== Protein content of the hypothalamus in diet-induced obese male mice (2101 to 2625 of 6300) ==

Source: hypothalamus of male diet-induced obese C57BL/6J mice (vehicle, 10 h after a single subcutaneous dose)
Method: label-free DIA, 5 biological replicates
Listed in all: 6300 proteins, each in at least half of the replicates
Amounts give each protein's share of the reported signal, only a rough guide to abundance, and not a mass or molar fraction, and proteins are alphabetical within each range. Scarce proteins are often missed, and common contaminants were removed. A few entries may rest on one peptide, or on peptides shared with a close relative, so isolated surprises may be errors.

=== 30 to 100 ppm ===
Very long-chain specific acyl-CoA dehydrogenase, mitochondrial (Acadvl); Angiotensin-converting enzyme (Ace); Acyl-coenzyme A thioesterase 2, mitochondrial (Acot2); Peroxisomal acyl-coenzyme A oxidase 1 (Acox1); Lysosomal acid phosphatase (Acp2); Disintegrin and metalloproteinase domain-containing protein 11 (Adam11); Adenylate cyclase type 5 (Adcy5); Adhesion G-protein coupled receptor G1 (Adgrg1); Adhesion G protein-coupled receptor L3 (Adgrl3); ADP-ribosylhydrolase ARH1 (Adprh); Isoform of Q8BXK8, Arf-GAP with GTPase, ANK repeat and PH domain-containing protein 1 (Agap1); Protein argonaute-2 (Ago2); 1-acyl-sn-glycerol-3-phosphate acyltransferase alpha (Agpat1); 1-acyl-sn-glycerol-3-phosphate acyltransferase epsilon (Agpat5); Aminoacyl tRNA synthase complex-interacting multifunctional protein 2 (Aimp2); A-kinase anchor protein 7 isoform alpha (Akap7); AP-3 complex subunit sigma-2 (Ap3s2); Apolipoprotein C-III (Apoc3); Coatomer subunit delta (Arcn1); Arfaptin-2 (Arfip2); Rho GTPase-activating protein 35 (Arhgap35).
Rho guanine nucleotide exchange factor 2 (Arhgef2); Armadillo repeat-containing protein 1 (Armc1); ATP synthase F(0) complex subunit e, mitochondrial (Atp5me); Renin receptor (Atp6ap2); Probable phospholipid-transporting ATPase IIA (Atp9a); Ataxin-2-like protein (Atxn2l); Branched-chain alpha-ketoacid dehydrogenase kinase (Bckdk); Bcl-2-associated transcription factor 1 (Bclaf1); Mitochondrial chaperone BCS1 (Bcs1l); Serine/threonine-protein kinase B-raf (Braf); BRI3-binding protein (Bri3bp); Protein BRICK1 (Brk1); Complement C3 (C3); Protein Cald1 (Cald1); Calcium/calmodulin-dependent protein kinase kinase 1 (Camkk1); Calpain-5 (Capn5); Cysteine--tRNA ligase, cytoplasmic (Cars1); Caveolin-1 (Cav1); Voltage-dependent calcium channel beta subunit-associated regulatory protein (Cbarp); Chromobox protein homolog 5 (Cbx5); Copper chaperone for superoxide dismutase (Ccs).
Serine/threonine-protein kinase MRCK beta (Cdc42bpb); CDP-diacylglycerol--inositol 3-phosphatidyltransferase (Cdipt); Cyclin-dependent kinase 18 (Cdk18); Charged multivesicular body protein 3 (Chmp3); Chloride intracellular channel protein 6 (Clic6); Isoform of Q99KN9, Clathrin interactor 1 (Clint1); CCHC-type zinc finger nucleic acid binding protein (Cnbp); Cannabinoid receptor 1 (Cnr1); Contactin-associated protein-like 4 (Cntnap4); Cytochrome c oxidase assembly factor 3 homolog, mitochondrial (Coa3); Coatomer subunit gamma-1 (Copg1); Coronin-2A (Coro2a); Coronin-2B (Coro2b); Coronin-7 (Coro7); Ceruloplasmin (Cp); Carnitine O-acetyltransferase (Crat); Casein kinase I isoform gamma-2 (Csnk1g2); Cathepsin Z (Ctsz); Cullin-1 (Cul1); m7GpppX diphosphatase (Dcps); Dynactin subunit 3 (Dctn3).
Dynactin subunit 4 (Dctn4); Isoform of Q80YA3, Phospholipase DDHD1 (Ddhd1); Protein DEK (Dek); D-glutamate cyclase, mitochondrial (Dglucy); Disks large-associated protein 4 (Dlgap4); Dystrophin (Dmd); DnaJ homolog subfamily B member 4 (Dnajb4); Mitochondrial import inner membrane translocase subunit TIM14 (Dnajc19); DnaJ homolog subfamily C member 8 (Dnajc8); Dipeptidyl peptidase 3 (Dpp3); Dystrobrevin alpha (Dtna); Dual specificity protein phosphatase 19 (Dusp19); Enoyl-CoA delta isomerase 2 (Eci2); Proteasome adapter and scaffold protein ECM29 (Ecpas); Ephrin-B3 (Efnb3); EH domain-containing protein 4 (Ehd4); Eukaryotic translation initiation factor 3 subunit G (Eif3g); Eukaryotic translation initiation factor 5A-2 (Eif5a2); Protein phosphatase 1 regulatory subunit 29 (Elfn2); EPM2A-interacting protein 1 (Epm2aip1); Enhancer of rudimentary homolog (Erh).
ERO1-like protein alpha (Ero1a); Exocyst complex component 7 (Exoc7); Nuclease EXOG, mitochondrial (Exog); Tissue factor (F3); FAS-associated factor 1 (Faf1); Constitutive coactivator of PPAR-gamma-like protein 2 (Fam120c); F-box/LRR-repeat protein 16 (Fbxl16); Formin-binding protein 1 (Fnbp1); Frataxin, mitochondrial (Fxn); Gamma-aminobutyric acid receptor subunit beta-3 (Gabrb3); Stalled ribosome sensor GCN1 (Gcn1); FAD-linked sulfhydryl oxidase ALR (Gfer); Protein Golgb1 (Golgb1); G-protein coupled receptor-associated sorting protein 2 (Gprasp2); Glutamate receptor ionotropic, NMDA 1 (Grin1); Isoform of Q8VD04, GRIP1-associated protein 1 (Gripap1); Metabotropic glutamate receptor 3 (Grm3); Eukaryotic peptide chain release factor GTP-binding subunit ERF3A (Gspt1); Guanylate cyclase soluble subunit alpha-1 (Gucy1a1); Haloacid dehalogenase-like hydrolase domain-containing protein 3 (Hdhd3); Vigilin (Hdlbp).
Hydroxymethylglutaryl-CoA lyase, mitochondrial (Hmgcl); Heterogeneous nuclear ribonucleoprotein D-like (Hnrnpdl); Heterogeneous nuclear ribonucleoprotein U-like protein 1 (Hnrnpul1); Homer protein homolog 1 (Homer1); Protein Hook homolog 3 (Hook3); Heat shock protein beta-1 (Hspb1); Serine protease HTRA2, mitochondrial (Htra2); Hyccin 2 (Hycc2); Isoamyl acetate-hydrolyzing esterase 1 homolog (Iah1); Isoleucine--tRNA ligase, cytoplasmic (Iars1); Isoform of A0A0G2JDV4, Protein Igkv5-39 (Igkv5-39); Importin-4 (Ipo4); Iron-sulfur cluster assembly 2 homolog, mitochondrial (Isca2); Integral membrane protein 2B (Itm2b); Inosine triphosphate pyrophosphatase (Itpa); Kelch repeat and BTB domain-containing protein 11 (Kbtbd11); Potassium channel tetramerisation domain containing 12b (Kctd12b); Lysine-specific demethylase 6A (Kdm6a); Kinesin-like protein KIFC1 (Kifc1); GTPase KRas (Kras); Serine beta-lactamase-like protein LACTB, mitochondrial (Lactb).
Lysosome-associated membrane glycoprotein 1 (Lamp1); Lysocardiolipin acyltransferase 1 (Lclat1); Lethal(2) giant larvae protein homolog 1 (Llgl1); Leucyl-cystinyl aminopeptidase (Lnpep); Protein LSM14 homolog A (Lsm14a); ADP-ribose glycohydrolase MACROD2 (Macrod2); Membrane-associated guanylate kinase, WW and PDZ domain-containing protein 1 (Magi1); Membrane-associated guanylate kinase, WW and PDZ domain-containing protein 2 (Magi2); Alpha-mannosidase 2C1 (Man2c1); Mesencephalic astrocyte-derived neurotrophic factor (Manf); Mitogen-activated protein kinase 10 (Mapk10); Magnesium-dependent phosphatase 1 (Mdp1); NADP-dependent malic enzyme, mitochondrial (Me3); Monoglyceride lipase (Mgll); Membrane protein MLC1 (Mlc1); Malectin (Mlec); Malonyl-CoA decarboxylase, mitochondrial (Mlycd); Molybdopterin synthase catalytic subunit (Mocs2); Large ribosomal subunit protein bL12m (Mrpl12); Metallothionein-2 (Mt2); Protein MTSS 2 (Mtss2).
Isoform of O08638, Myosin-11 (Myh11); NEDD8-activating enzyme E1 regulatory subunit (Nae1); NADH dehydrogenase [ubiquinone] 1 alpha subcomplex assembly factor 3 (Ndufaf3); Isoform of P97798, Neogenin (Neo1); NIF3-like protein 1 (Nif3l1); Nischarin (Nisch); Neurolysin, mitochondrial (Nln); Nucleolar protein 56 (Nop56); Nucleolar protein 58 (Nop58); Neuronal pentraxin-1 (Nptx1); Cytosolic purine 5'-nucleotidase (Nt5c2); 5'(3')-deoxyribonucleotidase, mitochondrial (Nt5m); NudC domain-containing protein 2 (Nudcd2); Diphosphoinositol polyphosphate phosphohydrolase 2 (Nudt4); Nuclear mitotic apparatus protein 1 (Numa1); OCIA domain-containing protein 2 (Ociad2); 5-oxoprolinase (Oplah); Oxysterol-binding protein 1 (Osbp); Oxysterol-binding protein-related protein 1 (Osbpl1a); Oligosaccharyltransferase complex subunit OSTC (Ostc); Isoform of Q6PHQ9, Polyadenylate-binding protein (Pabpc4).
Pterin-4-alpha-carbinolamine dehydratase (Pcbd1); Poly(rC)-binding protein 3 (Pcbp3); Neuroendocrine convertase 2 (Pcsk2); [Pyruvate dehydrogenase (acetyl-transferring)] kinase isozyme 1, mitochondrial (Pdk1); PDZ and LIM domain protein 5 (Pdlim5); GPI inositol-deacylase (Pgap1); Phosphatase and actin regulator 1 (Phactr1); GPI-anchor transamidase component PIGS (Pigs); Phosphatidylinositol 3-kinase catalytic subunit type 3 (Pik3c3); Cytoplasmic phosphatidylinositol transfer protein 1 (Pitpnc1); Presequence protease, mitochondrial (Pitrm1); 1-phosphatidylinositol 4,5-bisphosphate phosphodiesterase delta-1 (Plcd1); Inactive phospholipase C-like protein 1 (Plcl1); DNA-directed RNA polymerase II subunit GRINL1A (Polr2m); Peptidyl-prolyl cis-trans isomerase-like 1 (Ppil1); Protein phosphatase 1F (Ppm1f); Protein phosphatase 1 regulatory subunit 14A (Ppp1r14a); Protein phosphatase 1 regulatory subunit 14C (Ppp1r14c); Nuclear inhibitor of protein phosphatase 1 (Ppp1r8); Protein phosphatase PTC7 homolog (Pptc7); cAMP-dependent protein kinase catalytic subunit alpha (Prkaca).
Protein kinase C beta type (Prkcb); Proline-rich transmembrane protein 1 (Prrt1); Proteasome subunit beta type-8 (Psmb8); 26S proteasome non-ATPase regulatory subunit 14 (Psmd14); Polypyrimidine tract-binding protein 1 (Ptbp1); Prostaglandin reductase 2 (Ptgr2); Tyrosine-protein phosphatase non-receptor type 23 (Ptpn23); Receptor-type tyrosine-protein phosphatase S (Ptprs); Pyrroline-5-carboxylate reductase 2 (Pycr2); Rab11 family-interacting protein 5 (Rab11fip5); Ras-related protein Rab-34 (Rab34); Ral GTPase-activating protein subunit beta (Ralgapb); Ran GTPase-activating protein 1 (Rangap1); Ras-specific guanine nucleotide-releasing factor 1 (Rasgrf1); RNA binding protein fox-1 homolog 2 (Rbfox2/Rbfox1); Calcipressin-1 (Rcan1); Retinol dehydrogenase 14 (Rdh14); RalBP1-associated Eps domain-containing protein 1 (Reps1); Ribonuclease kappa (Rnasek); E3 ubiquitin-protein ligase RNF14 (Rnf14); Large ribosomal subunit protein eL27 (Rpl27).
Large ribosomal subunit protein eL29 (Rpl29); Small ribosomal subunit protein uS17 (Rps11); Reticulon-4 receptor (Rtn4r); Ryanodine receptor 2 (Ryr2); Syndecan-2 (Sdc2); Signal peptidase complex catalytic subunit SEC11C (Sec11c); Selenoprotein M (Selenom); Semaphorin-4A (Sema4a); Protein Serpinb9 (Serpinb9); Splicing factor 1 (Sf1); SH2 domain-containing protein 5 (Sh2d5); SH3 domain-containing kinase-binding protein 1 (Sh3kbp1); Sodium-dependent phosphate transporter 2 (Slc20a2); Solute carrier family 22 member 23 (Slc22a23); Mitochondrial adenyl nucleotide antiporter SLC25A25 (Slc25a25); Mitochondrial uncoupling protein 4 (Slc25a27); Long-chain fatty acid transport protein 1 (Slc27a1); Sodium-coupled neutral amino acid symporter 1 (Slc38a1); Zinc transporter ZIP10 (Slc39a10); Choline transporter-like protein 2 (Slc44a2); Anion exchange protein 3 (Slc4a3).
Electroneutral sodium bicarbonate exchanger 1 (Slc4a8); WD40 repeat-containing protein SMU1 (Smu1); Protein-lysine N-trimethyltransferase SMYD5 (Smyd5); U2 small nuclear ribonucleoprotein A' (Snrpa1); Small nuclear ribonucleoprotein Sm D3 (Snrpd3); Sorting nexin-6 (Snx6); Sorbin and SH3 domain-containing protein 1 (Sorbs1); VPS10 domain-containing receptor SorCS2 (Sorcs2); Cytospin-B (Specc1); Testican-2 (Spock2); Sprouty-related, EVH1 domain-containing protein 2 (Spred2); Isoform of P15508, Spectrin beta 1 (Sptb); Sequestosome-1 (Sqstm1); SLIT-ROBO Rho GTPase-activating protein 1 (Srgap1); SLIT-ROBO Rho GTPase-activating protein 2 (Srgap2); Serine/arginine-rich splicing factor 5 (Srsf5); Translocon-associated protein subunit delta (Ssr4); Signal transducer and activator of transcription 3 (Stat3); Serine/threonine-protein kinase 32C (Stk32c); Syntaxin-binding protein 5-like (Stxbp5l); Surfeit locus protein 4 (Surf4).
Heterogeneous nuclear ribonucleoprotein Q (Syncrip); Ras/Rap GTPase-activating protein SynGAP (Syngap1); Synaptoporin (Synpr); Synergin gamma (Synrg); Transcription elongation regulator 1 (Tcerg1); Tectonin beta-propeller repeat-containing protein 1 (Tecpr1); Acyl-coenzyme A thioesterase THEM4 (Them4); Isoform of P70318, Nucleolysin TIAR (Tial1); Mitochondrial import inner membrane translocase subunit Tim10 B (Timm10b); Mitochondrial import inner membrane translocase subunit Tim29 (Timm29); Tight junction protein 2 (Tjp2); Transmembrane emp24 domain-containing protein 10 (Tmed10); Transmembrane emp24 domain-containing protein 5 (Tmed5); Voltage-gated monoatomic cation channel TMEM109 (Tmem109); Transmembrane protein 256 (Tmem256); Transmembrane protein 33 (Tmem33); Mitochondrial import receptor subunit TOM5 homolog (Tomm5); TP53-binding protein 1 (Tp53bp1); EKC/KEOPS complex subunit Tprkb (Tprkb); Heat shock protein 75 kDa, mitochondrial (Trap1); Triple functional domain protein (Trio).
Multifunctional methyltransferase subunit TRM112-like protein (Trmt112); Tetratricopeptide repeat protein 7B (Ttc7b); Tubulin--tyrosine ligase-like protein 12 (Ttll12); Dolichyl-diphosphooligosaccharide--protein glycosyltransferase subunit TUSC3 (Tusc3); Thioredoxin domain-containing protein 12 (Txndc12); Thioredoxin reductase 2, mitochondrial (Txnrd2); Splicing factor U2AF 65 kDa subunit (U2af2); Ubiquitin-protein ligase E3A (Ube3a); Ubiquitin carboxyl-terminal hydrolase isozyme L3 (Uchl3); Uridine-cytidine kinase-like 1 (Uckl1); UDP-glucose:glycoprotein glucosyltransferase 1 (Uggt1); Ubiquinol-cytochrome c reductase complex assembly factor 2 (Uqcc2); Uroporphyrinogen decarboxylase (Urod); Ubiquitin carboxyl-terminal hydrolase 11 (Usp11); Isoform of Q6A4J8, Ubiquitin carboxyl-terminal hydrolase (Usp7); Protein VAC14 homolog (Vac14); Vacuolar protein sorting-associated protein 52 homolog (Vps52); Actin-binding protein WASF1 (Wasf1); WD repeat-containing protein 44 (Wdr44); WD repeat-containing protein 48 (Wdr48); WW domain-containing oxidoreductase (Wwox).

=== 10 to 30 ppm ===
Mth938 domain-containing protein (Aamdc); 3-ketoacyl-CoA thiolase A, peroxisomal (Acaa1a); Short-chain specific acyl-CoA dehydrogenase, mitochondrial (Acads); Acyl-CoA-binding domain-containing protein 6 (Acbd6); Lysophosphatidic acid phosphatase type 6 (Acp6); Malonate--CoA ligase ACSF3, mitochondrial (Acsf3); Acetyl-coenzyme A synthetase, cytoplasmic (Acss2); Alpha-actinin-2 (Actn2); Aminoacylase-1 (Acy1); Pituitary adenylate cyclase-activating polypeptide type I receptor (Adcyap1r1); 2-aminoethanethiol dioxygenase (Ado).
Arf-GAP with GTPase, ANK repeat and PH domain-containing protein 2 (Agap2); RAC-alpha serine/threonine-protein kinase (Akt1); Delta-1-pyrroline-5-carboxylate synthase (Aldh18a1); Anoctamin-10 (Ano10); Isoform of P04627, Serine/threonine-protein kinase A-Raf (Araf); Brefeldin A-inhibited guanine nucleotide-exchange protein 3 (Arfgef3); Beta-arrestin-1 (Arrb1); Astrotactin-1 (Astn1); Ubiquitin-like modifier-activating enzyme ATG7 (Atg7); Atlastin-3 (Atl3); Late secretory pathway protein AVL9 homolog (Avl9).
BRISC and BRCA1-A complex member 2 (Babam2); Breakpoint cluster region protein (Bcr); UPF0696 protein C11orf68 homolog (Bles03); Complement C1q subcomponent subunit B (C1qb); Voltage-dependent calcium channel subunit alpha-2/delta-3 (Cacna2d3); Voltage-dependent calcium channel gamma-8 subunit (Cacng8); Calcium/calmodulin-dependent protein kinase type IV (Camk4); Caveolae-associated protein 1 (Cavin1); Cerebellin-1 (Cbln1); Cell cycle and apoptosis regulator protein 2 (Ccar2); Coiled-coil domain-containing protein 124 (Ccdc124).
Coiled-coil domain-containing protein 22 (Ccdc22); Coiled-coil domain-containing protein 6 (Ccdc6); Isoform of Q9Z0H4, CUGBP Elav-like family member 2 (Celf2); Chromogranin-A (Chga); H(+)/Cl(-) exchange transporter 4 (Clcn4); Calsyntenin-1 (Clstn1); Clustered mitochondria protein homolog (Cluh); Collagen alpha-2(I) chain (Col1a2); COMM domain-containing protein 3 (Commd3); Coatomer subunit gamma-2 (Copg2); Palmitoyl thioesterase CPT1C (Cpt1c).
Carnitine O-palmitoyltransferase 2, mitochondrial (Cpt2); Cellular retinoic acid-binding protein 1 (Crabp1); Adapter molecule crk (Crk); Isoform of P30999, Catenin delta-1 (Ctnnd1); Cortactin-binding protein 2 (Cttnbp2); Cullin-4A (Cul4a); Protein CutA (Cuta); Small ribosomal subunit protein mS29 (Dap3); Dysbindin domain-containing protein 2 (Dbndd2); Protein DDI1 homolog 2 (Ddi2); GTP-binding protein Di-Ras1 (Diras1).
Dynein axonemal heavy chain 17 (Dnah17); DnaJ homolog subfamily C member 3 (Dnajc3); Dedicator of cytokinesis protein 7 (Dock7); Dipeptidyl peptidase 2 (Dpp7); Developmentally-regulated GTP-binding protein 2 (Drg2); Eukaryotic translation initiation factor 2 subunit 2 (Eif2s2); Eukaryotic translation initiation factor 3 subunit L (Eif3l); Eukaryotic translation initiation factor 4 gamma 3 (Eif4g3); Transcription elongation factor 1 homolog (Elof1); Echinoderm microtubule-associated protein-like 1 (Eml1); Endoplasmic reticulum metallopeptidase 1 (Ermp1).
Exocyst complex component 3 (Exoc3); Exocyst complex component 4 (Exoc4); Protein FAM136A (Fam136a); Protein FAM168A (Fam168a); Ketosamine-3-kinase (Fn3krp); Protein furry homolog (Fry); Galanin peptides (Gal); Glycine cleavage system H protein, mitochondrial (Gcsh); Gamma-glutamylaminecyclotransferase (Ggact); Geranylgeranyl pyrophosphate synthase (Ggps1); Glucose-induced degradation protein 8 homolog (Gid8).
Gap junction beta-6 protein (Gjb6); Gap junction gamma-2 protein (Gjc2); Glycolipid transfer protein (Gltp); Protein Gm20521 (Gm20521); Mannose-1-phosphate guanylyltransferase catalytic subunit beta (Gmppb); Guanine nucleotide-binding protein G(I)/G(S)/G(O) subunit gamma-13 (Gng13); Guanine nucleotide-binding protein G(I)/G(S)/G(O) subunit gamma-4 (Gng4); Guanine nucleotide-binding protein G(I)/G(S)/G(O) subunit gamma-8 (Gng8); Golgin subfamily A member 7B (GOLGA7B); Glypican-4 (Gpc4); Glutamate receptor ionotropic, delta-2 (Grid2).
Eukaryotic peptide chain release factor GTP-binding subunit ERF3B (Gspt2); Glutathione S-transferase Mu 6 (Gstm6); Protein Gucy1a2 (Gucy1a2); Protein deacetylase HDAC6 (Hdac6); Signal peptide peptidase (Hm13); Heat shock 70 kDa protein 13 (Hspa13); Inosine-5'-monophosphate dehydrogenase 2 (Impdh2); Integral membrane protein 2C (Itm2c); Jupiter microtubule associated homolog 2 (Jpt2); Calsenilin (Kcnip3); Inward rectifier potassium channel 16 (Kcnj16).
KH domain-containing, RNA-binding, signal transduction-associated protein 2 (Khdrbs2); Kinesin-like protein KIF1B (Kif1b); Kinesin-like protein KIF3A (Kif3a); Kinesin-associated protein 3 (Kifap3); Laminin subunit alpha-2 (Lama2); Lysosome-associated membrane glycoprotein 2 (Lamp2); Galectin-1 (Lgals1); Leucine-rich repeat and immunoglobulin-like domain-containing nogo receptor-interacting protein 1 (Lingo1); Protein ERGIC-53 (Lman1); Leucine-rich repeat-containing protein 57 (Lrrc57); Volume-regulated anion channel subunit LRRC8A (Lrrc8a).
Protein LSM12 (Lsm12); Protein LSM14 homolog B (Lsm14b); LYR motif-containing protein 4 (Lyrm4); Dual specificity mitogen-activated protein kinase kinase 6 (Map2k6); Ensconsin (Map7); Microtubule-associated protein RP/EB family member 1 (Mapre1); E3 ubiquitin-protein ligase MARCHF5 (Marchf5); MARCKS-related protein (Marcksl1); Muscleblind-like protein 1 (Mbnl1); Enoyl-[acyl-carrier-protein] reductase, mitochondrial (Mecr); [F-actin]-monooxygenase MICAL3 (Mical3).
Mitochondrial pyruvate carrier 1 (Mpc1); Large ribosomal subunit protein mL37 (Mrpl37); Small ribosomal subunit protein mS23 (Mrps23); Ribosome-recycling factor, mitochondrial (Mrrf); RNA-binding protein Musashi homolog 2 (Msi2); Cytochrome c oxidase subunit 2 (Mtco2); Phosphatidylinositol-3-phosphate phosphatase MTMR1 (Mtmr1); Myotubularin-related protein 9 (Mtmr9); NADH-ubiquinone oxidoreductase chain 5 (Mtnd5); Myeloid-derived growth factor (Mydgf); N-acylethanolamine-hydrolyzing acid amidase (Naaa).
N-terminal EF-hand calcium-binding protein 1 (Necab1); Ephexin-1 (Ngef); Nidogen-2 (Nid2); Neuroligin-1 (Nlgn1); Iron-sulfur cluster transfer protein NUBPL (Nubpl); NudC domain-containing protein 1 (Nudcd1); Nuclear pore complex protein Nup93 (Nup93); 2-oxoglutarate and iron-dependent oxygenase domain-containing protein 2 (Ogfod2); Oxysterol-binding protein-related protein 2 (Osbpl2); Serine/threonine-protein kinase OSR1 (Oxsr1); Ig kappa chain V-V region HP R16.7 (P01644).
Isoform of E9PXQ7, Protein Pcdh10 (Pcdh10); Protein Pcdh17 (Pcdh17); Purkinje cell protein 4-like protein 1 (Pcp4l1); Retinal rod rhodopsin-sensitive cGMP 3',5'-cyclic phosphodiesterase subunit delta (Pde6d); [Pyruvate dehydrogenase [acetyl-transferring]]-phosphatase 1, mitochondrial (Pdp1); 3-phosphoinositide-dependent protein kinase 1 (Pdpk1); Phosphatidylinositol 5-phosphate 4-kinase type-2 gamma (Pip4k2c); Membrane-associated phosphatidylinositol transfer protein 1 (Pitpnm1); Serine/threonine-protein kinase PLK1 (Plk1); Plastin-1 (Pls1); Phosphomannomutase 1 (Pmm1).
PNMA family member 8B (Pnma8b); Calcium-independent phospholipase A2-gamma (Pnpla8); Polymerase delta-interacting protein 2 (Poldip2); Liprin-alpha-2 (Ppfia2); Protein phosphatase 1 regulatory subunit 1A (Ppp1r1a); Serine/threonine-protein phosphatase 6 regulatory subunit 2 (Ppp6r2); Palmitoyl-protein thioesterase 1 (Ppt1); Proline dehydrogenase 1, mitochondrial (Prodh); Protein PRRC2A (Prrc2a); Exopolyphosphatase PRUNE1 (Prune1); Phosphatidylinositol 3,4,5-trisphosphate 3-phosphatase and dual-specificity protein phosphatase PTEN (Pten).
Prostaglandin E synthase 2 (Ptges2); Prostaglandin reductase-3 (Ptgr3); Focal adhesion kinase 1 (Ptk2); Tyrosine-protein phosphatase non-receptor type 5 (Ptpn5); Receptor-type tyrosine-protein phosphatase delta (Ptprd); Protein C19orf12 homolog (Q8WUR0); Ras-related protein Rab-39B (Rab39b); Ras-related protein Rab-8A (Rab8a); Prenylated Rab acceptor protein 1 (Rabac1); UV excision repair protein RAD23 homolog B (Rad23b); Ran-binding protein 3 (Ranbp3).
Protein RCC2 (Rcc2); RalBP1-associated Eps domain-containing protein 2 (Reps2); Reticulophagy regulator 2 (Retreg2); Regulator of G-protein signaling 10 (Rgs10); Regulating synaptic membrane exocytosis protein 1 (Rims1); RWD domain-containing protein 2A (Rwdd2a); Sarcosine dehydrogenase, mitochondrial (Sardh); Sodium channel regulatory subunit beta-3 (Scn3b); Succinate dehydrogenase cytochrome b560 subunit, mitochondrial (Sdhc); Histone-lysine N-methyltransferase SETD7 (Setd7); Small glutamine-rich tetratricopeptide repeat-containing protein beta (Sgtb).
Na(+)/citrate cotransporter (Slc13a5); Mitochondrial carnitine/acylcarnitine carrier protein (Slc25a20); Mitochondrial nicotinamide adenine dinucleotide transporter SLC25A51 (Slc25a51); Sodium/hydrogen exchanger 6 (Slc9a6); SAFB-like transcription modulator (Sltm); Guanine nucleotide exchange protein SMCR8 (Smcr8); U1 small nuclear ribonucleoprotein A (Snrpa); Sorting nexin-30 (Snx30); Sortilin (Sort1); Sphingosine kinase 2 (Sphk2); Signal recognition particle subunit SRP68 (Srp68).
Serine/arginine-rich splicing factor 10 (Srsf10); STARD3 N-terminal-like protein (Stard3nl); Signal transducer and activator of transcription 1 (Stat1); Striatin (Strn); Dolichyl-diphosphooligosaccharide--protein glycosyltransferase subunit STT3A (Stt3a); Synaptotagmin-5 (Syt5); Synaptotagmin-6 (Syt6); Protein TANC2 (Tanc2); Transcription elongation factor A protein 1 (Tcea1); Transferrin receptor protein 1 (Tfrc); Protein THEM6 (Them6).
Thyroid hormone receptor-associated protein 3 (Thrap3); Transmembrane and ubiquitin-like domain-containing protein 1 (Tmub1); Isoform of P83510, Tnik protein (Tnik); Thiopurine S-methyltransferase (Tpmt); Tripeptidyl-peptidase 1 (Tpp1); Nucleoprotein TPR (Tpr); Trafficking protein particle complex subunit 10 (Trappc10); Tumor susceptibility gene 101 protein (Tsg101); Tubulin gamma-2 chain (Tubg2); Thioredoxin domain-containing protein 9 (Txndc9); Ubiquitin-conjugating enzyme E2 H (Ube2h).
Ubiquitin-like protein 5 (Ubl5); Ubiquilin-1 (Ubqln1); Ubiquitin-related modifier 1 (Urm1); Ubiquitin carboxyl-terminal hydrolase 10 (Usp10); Ubiquitin carboxyl-terminal hydrolase 4 (Usp4); Vacuolar protein sorting-associated protein 28 homolog (Vps28); Vesicle transport through interaction with t-SNAREs homolog 1A (Vti1a); WD repeat and FYVE domain-containing protein 3 (Wdfy3); WAS/WASL-interacting protein family member 2 (Wipf2); BUB3-interacting and GLEBS motif-containing protein ZNF207 (Znf207); Outer kinetochore KNL1 complex subunit ZWINT (Zwint).